## Arabidopsis thaliana seedlings 30 minutes after Br-2′,3′-cAMP treatment compared with mock

Ten-day-old Arabidopsis thaliana Col-0 seedlings in liquid culture received 1 µM Br-2′,3′-cAMP or water and were harvested after 30 minutes. 2′,3′-cAMP is a by-product of RNA degradation whose levels rise under wounding, darkness and heat, and it promotes stress granule assembly by binding the RNA-binding protein Rbp47b. The brominated analogue enters cells and is converted to Br-adenosine within hours.

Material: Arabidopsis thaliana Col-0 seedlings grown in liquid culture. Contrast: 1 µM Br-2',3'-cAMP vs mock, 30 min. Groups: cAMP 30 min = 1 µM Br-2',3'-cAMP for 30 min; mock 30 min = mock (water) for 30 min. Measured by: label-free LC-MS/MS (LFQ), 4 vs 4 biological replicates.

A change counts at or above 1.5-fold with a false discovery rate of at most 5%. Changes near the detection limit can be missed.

Of 1966 proteins compared, 2 were higher and 3 lower in “cAMP 30 min” than in “mock 30 min”.

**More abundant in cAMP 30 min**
- FD2 Ferredoxin-2, chloroplastic [P16972]	2.9x, 4/4 agree
- UBC10/UBC9/UBC8/… Ubiquitin-conjugating enzyme E2 10 [P35133]	1.8x, 4/4 agree

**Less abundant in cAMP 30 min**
- At3g12390 Nascent polypeptide-associated complex subunit alpha-like protein 1 [Q9LHG9]	2.1x, 4/4 agree
- At4g22670 FAM10 family protein At4g22670 [Q93YR3]	2x, 4/4 agree
- NAP1;1 Nucleosome assembly protein 1;1 [Q9SZI2]	1.8x, 4/4 agree

A handful of proteins pass the significance test at this early time point. The strongest rise is in chloroplast ferredoxin-2, while a nascent polypeptide-associated complex alpha-like protein and nucleosome assembly protein NAP1;1 decrease.